== Macaca mulatta LTA4H Leukotriene A(4) hydrolase ==

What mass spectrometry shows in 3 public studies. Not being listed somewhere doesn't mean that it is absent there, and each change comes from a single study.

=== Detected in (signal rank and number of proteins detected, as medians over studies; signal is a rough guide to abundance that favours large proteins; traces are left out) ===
lung  no. 240 of 6200 (1 study)
fallopian tube  no. 380 of 6400 (1 study)
duodenum  no. 400 of 5900 (1 study)
pituitary gland  no. 500 of 7200 (1 study)
spleen  no. 570 of 6400 (1 study)
uterus  no. 510 of 4800 (1 study)
seminal plasma  no. 300 of 1600 (1 study)
femoral vein  no. 600 of 3300 (1 study)
liver  no. 800 of 4900 (1 study)
hypothalamus  no. 950 of 6100 (1 study)
heart  no. 770 of 3300 (1 study)
carotid artery  no. 900 of 4500 (1 study)
frontal pole  no. 1700 of 6000 (1 study)
superior temporal gyrus  no. 1900 of 6000 (1 study)

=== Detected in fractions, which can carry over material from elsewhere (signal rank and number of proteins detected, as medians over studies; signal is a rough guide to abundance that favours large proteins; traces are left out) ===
amniotic fluid, depleted of abundant proteins  no. 320 of 1300 (1 study)